Toxoplasma gondii TGGT1_237560 (iron-sulfur cluster protein ISCU)

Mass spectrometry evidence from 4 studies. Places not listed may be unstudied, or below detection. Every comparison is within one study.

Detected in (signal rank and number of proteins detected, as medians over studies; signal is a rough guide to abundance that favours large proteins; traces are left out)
* tachyzoites — rank 1200 of 4800 (2 studies)
* cultured cells — rank 1600 of 2600 (1 study)

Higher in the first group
* 1% oxygen vs 21% oxygen, in parasites with RNA-binding-deficient TgPRO mutant, in Toxoplasma gondii tachyzoites (RH dKU80 background) complemented with TgPRO, grown in human fibroblasts and isolated: 1.5x (n=3)

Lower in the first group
* RNA-binding-deficient TgPRO mutant vs wild-type TgPRO, both at ambient 21% oxygen, in Toxoplasma gondii tachyzoites (RH dKU80 background) complemented with TgPRO, grown in human fibroblasts and isolated: 2.8x (n=3)
* 1% oxygen vs 21% oxygen, in parasites with wild-type TgPRO, in Toxoplasma gondii tachyzoites (RH dKU80 background) complemented with TgPRO, grown in human fibroblasts and isolated: 1.6x (n=3)